# CORO1C – Coronin in Gallus gallus

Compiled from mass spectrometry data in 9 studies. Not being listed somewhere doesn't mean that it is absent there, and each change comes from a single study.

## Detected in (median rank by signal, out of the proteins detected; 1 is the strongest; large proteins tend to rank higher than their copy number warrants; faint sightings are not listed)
bursa of Fabricius (Gallus gallus with Reticuloendotheliosis virus) [#150 of 5600 (1 study)]
DT40 cells [#300 of 5100 (2 studies, 180 to 420)]
brain [#350 of 6300 (1 study)]
embryonic fibroblasts [#270 of 2300 (1 study)]
chondrogenic micromass culture [#570 of 5900 (1 study)]
skeletal muscle [#460 of 1000 (1 study)]
liver [#940 of 3300 (2 studies, 680 to 1200)]
midbrain [#1400 of 5800 (1 study)]

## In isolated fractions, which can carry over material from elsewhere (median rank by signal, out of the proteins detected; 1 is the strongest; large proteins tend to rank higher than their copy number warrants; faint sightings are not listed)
DT40 cells, chromatin [#600 of 4200 (1 study)]